Low-molecular-weight plasma protein fraction of wild Scandinavian brown bears in the active summer season

EDTA plasma was taken from free-ranging subadult brown bears (Ursus arctos) captured in central Sweden in June, when they are active. The proteins were denatured and reduced, then passed through a 50 kDa cut-off filter to deplete large abundant proteins such as albumin and enrich smaller proteins and peptides. The material that passed the filter was digested with trypsin and measured by label-free LC-MS/MS.

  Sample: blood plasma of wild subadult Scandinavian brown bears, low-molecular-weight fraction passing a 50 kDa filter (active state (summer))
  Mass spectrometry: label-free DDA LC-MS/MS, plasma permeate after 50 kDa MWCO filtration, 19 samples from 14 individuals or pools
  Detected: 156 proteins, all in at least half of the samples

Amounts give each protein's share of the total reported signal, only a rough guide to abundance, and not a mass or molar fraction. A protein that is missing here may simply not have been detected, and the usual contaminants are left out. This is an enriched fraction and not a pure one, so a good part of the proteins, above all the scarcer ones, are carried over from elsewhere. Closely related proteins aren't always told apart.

apolipoprotein A-I (XP_026361489.1): 29%; serum albumin isoform X2 (XP_026365777.1): 28%; serotransferrin-like (XP_026352841.1): 4.6%; fibrinogen alpha chain (XP_026355292.1): 3.3%; apolipoprotein A-II (XP_026343129.1): 3.2%; hemoglobin subunit beta (XP_026345438.1): 3.2%; alpha-1-antitrypsin-like (XP_026371159.1): 2.5%; fibrinogen gamma chain isoform X1 (XP_026355293.1): 2.3%; hemoglobin subunit alpha (XP_026341218.1): 2.2%; alpha-2-HS-glycoprotein isoform X1 (XP_026352812.1): 2.1%; haptoglobin (XP_026350923.1): 2.1%; immunoglobulin lambda-like polypeptide 5 (XP_026343661.1): 1.3%; complement C3 (XP_026336999.1): 1.1%; transthyretin (XP_026351933.1): 1.1%; apolipoprotein C-III (XP_026361490.1): 1.1%; apolipoprotein A-IV (XP_026361735.1): 0.89%.
alpha-2-macroglobulin-like (XP_026358274.1): 0.77%; serum amyloid P-component (XP_026343202.1): 0.68%; fibrinogen beta chain (XP_026354856.1): 0.67%; vitamin D-binding protein (XP_026365783.1): 0.65%; apolipoprotein C-I (XP_026337876.1): 0.6%; clusterin isoform X2 (XP_026374729.1): 0.57%; hemopexin (XP_026342006.1): 0.57%; apolipoprotein B-100 (XP_026375362.1): 0.56%; C-reactive protein (XP_026343136.1): 0.43%; antithrombin-III isoform X2 (XP_026365112.1): 0.36%; histidine-rich glycoprotein (XP_026352791.1): 0.34%; apolipoprotein E (XP_026337879.1): 0.34%; complement C4-A-like (XP_026338312.1): 0.33%; fibronectin isoform X3 (XP_026347790.1): 0.3%; alpha-1-acid glycoprotein-like (XP_026369621.1): 0.24%; afamin (XP_026365770.1): 0.23%.
vitronectin (XP_026373485.1): 0.18%; beta-2-microglobulin (XP_026335614.1): 0.18%; retinol-binding protein 4 (XP_026337458.1): 0.17%; inter-alpha-trypsin inhibitor heavy chain H4 isoform X1 (XP_026356798.1): 0.17%; immunoglobulin J chain (XP_026365807.1): 0.16%; beta-2-glycoprotein 1 (XP_026368200.1): 0.16%; glutathione peroxidase 3 (XP_026366590.1): 0.16%; alpha-1B-glycoprotein (XP_026345203.1): 0.15%; plasminogen (XP_026360955.1): 0.14%; apolipoprotein C-II (XP_026337502.1): 0.14%; pregnancy zone protein-like (XP_026358592.1): 0.13%; plasma protease C1 inhibitor (XP_026342946.1): 0.13%; kininogen-1 isoform X1 (XP_026352771.1): 0.12%; alpha-2-antiplasmin isoform X1 (XP_026373633.1): 0.11%; tetranectin isoform X1 (XP_026356422.1): 0.099%; complement component C9 isoform X1 (XP_026362649.1): 0.093%.
ceruloplasmin isoform X2 (XP_026353039.1): 0.092%; fetuin-B (XP_026352801.1): 0.092%; inter-alpha-trypsin inhibitor heavy chain H2 (XP_026334518.1): 0.09%; complement factor B (XP_026338329.1): 0.089%; inter-alpha-trypsin inhibitor heavy chain H1 (XP_026356795.1): 0.082%; serotransferrin isoform X1 (XP_026352835.1): 0.078%; extracellular superoxide dismutase (XP_026370314.1): 0.066%; zinc-alpha-2-glycoprotein isoform X3 (XP_026371999.1): 0.064%; prothrombin (XP_026367773.1): 0.063%; serum paraoxonase/arylesterase 1 isoform X1 (XP_026361802.1): 0.058%; thymosin beta-4 (XP_026345555.1): 0.057%; Corticosteroid-binding globulin (Serpina6): 0.057%; complement factor H isoform X2 (XP_026336249.1): 0.053%; protein AMBP (XP_026369612.1): 0.05%; gelsolin isoform X1 (XP_026369671.1): 0.043%; complement C5 isoform X1 (XP_026369664.1): 0.04%.
apolipoprotein D (XP_026351892.1): 0.036%; leucine-rich alpha-2-glycoprotein (XP_026336918.1): 0.036%; complement factor I (XP_026354966.1): 0.035%; actin, cytoplasmic 2 (XP_026339692.1): 0.033%; complement C1q subcomponent subunit C (XP_026372884.1): 0.032%; mature peptide Angiotensinogen from Angiotensin 1-10 (AGT): 0.03%; CD5 antigen-like (XP_026343111.1): 0.029%; extracellular matrix protein 1 (XP_026342543.1): 0.029%; complement component C6 (XP_026362671.1): 0.022%; plasma kallikrein isoform X2 (XP_026364429.1): 0.022%; vitamin K-dependent protein C isoform X2 (XP_026365990.1): 0.021%; alpha-1-antichymotrypsin isoform X3 (XP_026371154.1): 0.019%; xanthine dehydrogenase/oxidase (XP_026334246.1): 0.018%; heparin cofactor 2 isoform X2 (XP_026343614.1): 0.018%, seen in 18 of 19; Golgi membrane protein 1 isoform X2 (XP_026374536.1): 0.017%; carboxypeptidase N subunit 2 (XP_026352103.1): 0.016%.
vitamin K-dependent protein S (XP_026346782.1): 0.016%; lysozyme C, milk isozyme-like (XP_026357785.1): 0.016%; mature peptide adiponectin (ADIPOQ): 0.016%; apolipoprotein M isoform X1 (XP_026338299.1): 0.015%, seen in 16 of 19; complement C1r subcomponent (XP_026358329.1): 0.015%; C4b-binding protein alpha chain (XP_026336529.1): 0.014%; peroxiredoxin-2 (XP_026346781.1): 0.014%; complement C1s subcomponent (XP_026358332.1): 0.014%; C4b-binding protein beta chain (XP_026336528.1): 0.014%; alpha-hemoglobin-stabilizing protein (XP_026372151.1): 0.014%; pigment epithelium-derived factor (XP_026373635.1): 0.013%; hyaluronan-binding protein 2 (XP_026349954.1): 0.013%; ficolin-1-like, partial (XP_026347252.1): 0.013%; lumican (XP_026355696.1): 0.013%; nucleobindin-1 isoform X2 (XP_026337660.1): 0.013%; complement component C7 (XP_026362668.1): 0.012%, seen in 18 of 19.
coagulation factor X (XP_026344572.1): 0.011%; complement component C8 alpha chain (XP_026353782.1): 0.011%; retina-specific copper amine oxidase isoform X2 (XP_026368532.1): 0.01%, seen in 17 of 19; complement component C8 beta chain (XP_026353781.1): 0.01%; pulmonary surfactant-associated protein B (XP_026337282.1): 0.01%, seen in 15 of 19; guanine deaminase (XP_026375159.1): 0.0099%; platelet-activating factor acetylhydrolase isoform X1 (XP_026363094.1): 0.0099%; uncharacterized protein LOC113267145 (XP_026370898.1): 0.0099%; inter-alpha-trypsin inhibitor heavy chain H3 isoform X2 (XP_026356797.1): 0.0096%, seen in 18 of 19; kininogen-1 isoform X2 (XP_026352777.1): 0.0092%; complement factor H-related protein 2-like (XP_026365036.1): 0.0077%; xaa-Pro dipeptidase isoform X2 (XP_026340083.1): 0.0075%; CD59 glycoprotein (XP_026367933.1): 0.0074%; phosphatidylinositol-glycan-specific phospholipase D (XP_026367063.1): 0.0073%; transferrin receptor protein 1 isoform X1 (XP_026351441.1): 0.0072%, seen in 16 of 19; von Willebrand factor (XP_026358415.1): 0.007%, seen in 18 of 19.
complement component C8 gamma chain-like isoform X1 (XP_026346014.1): 0.0062%, seen in 18 of 19; collagen alpha-1(I) chain isoform X1 (XP_026368913.1): 0.0061%, seen in 17 of 19; flavin reductase (NADPH) (XP_026338064.1): 0.0058%, seen in 17 of 19; complement C3-like (XP_026336597.1): 0.0055%, seen in 17 of 19; insulin-like growth factor-binding protein 2 isoform X1 (XP_026347774.1): 0.0053%, seen in 18 of 19; proteasome subunit beta type-1 (XP_026343765.1): 0.0048%, seen in 16 of 19; tropomyosin alpha-4 chain isoform X2 (XP_026356197.1): 0.0047%, seen in 11 of 19; carbonic anhydrase 2 (XP_026351595.1): 0.0045%, seen in 16 of 19; proteasome subunit alpha type-5 (XP_026340419.1): 0.0044%, seen in 17 of 19; N-acetylmuramoyl-L-alanine amidase (XP_026346093.1): 0.0039%, seen in 14 of 19; complement factor D (XP_026336632.1): 0.0039%, seen in 17 of 19; polymeric immunoglobulin receptor (XP_026336519.1): 0.0039%, seen in 17 of 19; coagulation factor XIII B chain (XP_026336511.1): 0.0038%, seen in 16 of 19; acyl-CoA-binding protein (XP_026365923.1): 0.0037%; complement C2 (XP_026338330.1): 0.0037%, seen in 17 of 19; protein S100-A8 (XP_026340829.1): 0.0037%, seen in 15 of 19.
mannan-binding lectin serine protease 2 (XP_026375648.1): 0.0036%, seen in 17 of 19; carboxypeptidase B2 (XP_026349081.1): 0.0034%, seen in 16 of 19; sulfhydryl oxidase 1 (XP_026364940.1): 0.0033%, seen in 15 of 19; platelet glycoprotein Ib alpha chain (XP_026376510.1): 0.0031%, seen in 16 of 19; collagen alpha-1(III) chain (XP_026348133.1): 0.0031%, seen in 12 of 19; fibulin-1 isoform X2 (XP_026335205.1): 0.003%, seen in 17 of 19; myosin light polypeptide 6 isoform X2 (XP_026356079.1): 0.003%, seen in 10 of 19; monocyte differentiation antigen CD14 isoform X2 (XP_026363935.1): 0.003%, seen in 18 of 19; L-lactate dehydrogenase B chain (XP_026358082.1): 0.0029%, seen in 17 of 19; thioredoxin (XP_026361816.1): 0.0026%, seen in 13 of 19; insulin-like growth factor-binding protein complex acid labile subunit (XP_026340744.1): 0.0026%, seen in 12 of 19; matrix Gla protein (XP_026358147.1): 0.0025%, seen in 12 of 19; superoxide dismutase (XP_026370123.1): 0.0024%; platelet factor 4 variant (XP_026365398.1): 0.0024%, seen in 10 of 19; 14-3-3 protein zeta/delta (XP_026351413.1): 0.0023%, seen in 10 of 19; protein S100-A9 (XP_026341193.1): 0.0021%, seen in 13 of 19.
mature Insulin-like growth factor II from Insulin-like growth factor II (IGF2): 0.002%, seen in 10 of 19; plasma serine protease inhibitor (XP_026371155.1): 0.0019%, seen in 12 of 19; phospholipid transfer protein (XP_026359414.1): 0.0018%, seen in 14 of 19; osteopontin isoform X2 (XP_026365542.1): 0.0018%, seen in 10 of 19; peptidase inhibitor 16 isoform X3 (XP_026338572.1): 0.0018%, seen in 12 of 19; properdin (XP_026369279.1): 0.0018%, seen in 12 of 19; coagulation factor XIII A chain (XP_026367218.1): 0.0017%, seen in 10 of 19; selenoprotein P (XP_026362681.1): 0.0017%, seen in 12 of 19; glutathione peroxidase 1 (XP_026356621.1): 0.0016%, seen in 11 of 19; gastrotropin (XP_026366683.1): 0.0015%, seen in 10 of 19; coagulation factor IX (XP_026335529.1): 0.0013%, seen in 10 of 19; galectin-1 (XP_026335461.1): 0.0012%, seen in 10 of 19.

Apolipoprotein A-I and albumin still lead the list, so the filter depletes large proteins only partly, and classic plasma proteins such as transferrin, fibrinogen chains, haptoglobin and alpha-1-antitrypsin follow. Small apolipoproteins (A-II, C-I, C-II, C-III), transthyretin and the pentraxins C-reactive protein and serum amyloid P-component are prominent. Hemoglobin alpha and beta chains rank high, which points to some red cell content in the plasma. Values are shares of the total protein signal, not amounts. The 19 samples come from 14 bears, some of which were sampled in two years.